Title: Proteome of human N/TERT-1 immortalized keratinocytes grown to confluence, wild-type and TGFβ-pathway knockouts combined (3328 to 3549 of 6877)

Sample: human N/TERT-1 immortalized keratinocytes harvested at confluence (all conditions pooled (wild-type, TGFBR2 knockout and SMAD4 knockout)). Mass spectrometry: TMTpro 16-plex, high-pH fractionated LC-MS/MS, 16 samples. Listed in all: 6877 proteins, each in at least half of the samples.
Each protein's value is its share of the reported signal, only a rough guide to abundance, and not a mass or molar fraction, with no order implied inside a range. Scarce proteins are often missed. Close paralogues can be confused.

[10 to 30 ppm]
  ACO1
  AGPAT1
  AGTRAP
  AHCYL2
  AHSA1
  AKR1B10
  ALDH5A1
  ANAPC1
  ANAPC2
  ANLN
  ARHGAP10
  ARHGAP32
  ASF1A
  ATP11A
  ATP13A3
  ATP6V1F
  ATPAF2
  ATRAID
  BAD
  BBX
  BMP2K
  BORCS8
  BRD3
  C19orf25
  C19orf53
  C6orf47
  C8orf82
  CCDC137
  CCNL1
  CD274
  CDC16
  CDK17
  CDK2AP1
  CENPC
  CEP131
  CIR1
  CLASP1
  CLCN3
  CNDP2
  CNNM3
  COBLL1
  COPS7A
  COX16
  COX7C
  CPSF4
  CTBS
  CTSL
  D2HGDH
  DCBLD1
  DDX19A
  DHRS9
  DIP2B
  DMAC2
  DMKN
  DNAJC25
  DNAJC7
  DPY19L4
  DYNC1I2
  EFNB2
  EIF1
  ENTPD6
  EXOC2
  EXOC6B
  EXOC8
  EXOG
  FAM20B
  FASTKD1
  FKBP15
  GABARAPL2
  GALNT11
  GATC
  GCC1
  GGT7
  GHDC
  GLCE
  GLO1
  GLUL
  GMPS
  GPR89B
  GPRC5A
  GPS2
  GRHL2
  GTPBP8
  HERC2
  HIRA
  IFIT2
  ITGB8
  ITSN1
  JAGN1
  JPH1
  KAT8
  KDM6A
  KEAP1
  KIN
  KLC2
  KLK9
  KMT2D
  KRT24
  KRT80
  KRT9
  MAT2A
  MED30
  MEN1
  METTL9
  MIB1
  MKRN2
  MRPL23
  MRPL53
  MRPS14
  MRPS21
  MTFP1
  MUL1
  MYO1E
  NAP1L4
  NDUFV3
  NECTIN2
  NFRKB
  NRM
  NRP1
  NTPCR
  NUDT16L1
  ORC5
  OXNAD1
  OXSR1
  PACSIN2
  PAK2
  PCNT
  PCYOX1L
  PDCD4
  PDK1
  PEX16
  PHRF1
  PHYH
  PLSCR3
  PPM1G
  PPP1R13L
  PPP4R2
  PQBP1
  PRKAA1
  PSMB9
  PSMD5
  PTDSS2
  PTGS1
  PTP4A1
  PTPMT1
  PTPN14
  PTPRG
  PTPRZ1
  PXMP4
  PYCARD
  RANBP1
  RBM27
  RHOC
  RNASET2
  RNF2
  RPP25L
  RPTOR
  RUSF1
  SAE1
  SARG
  SELENOH
  SETDB1
  SLC12A6
  SLC27A1
  SLC29A1
  SLC37A2
  SNIP1
  SPIN1
  SPRR1B
  SREBF2
  STRN3
  STX3
  SUMF1
  SYAP1
  SYNE1
  TAF4
  TBC1D10B
  TCEA1
  TENT4B
  TFAP2D
  TIMP1
  TLCD3A
  TLR3
  TMEM154
  TMEM259
  TMOD2
  TNFRSF10B
  TNS4
  TP53I3
  TPM3
  TRAPPC9
  TSPAN3
  TSPAN6
  TSPYL1
  TTC17
  TTC7B
  TUBB6
  TVP23B
  TYW1
  UBA6
  UBE3C
  UBL5
  UFM1
  UHRF2
  UNG
  USF2
  UXS1
  WARS2
  WIZ
  XPR1
  XXYLT1
  YIPF4
  YY1
  ZC3H7A
  ZC3H7B
  ZCCHC17
  ZFYVE16
  ZFYVE9
  ZMYM3
  ZNF462
  ZNF512B
  ZNF609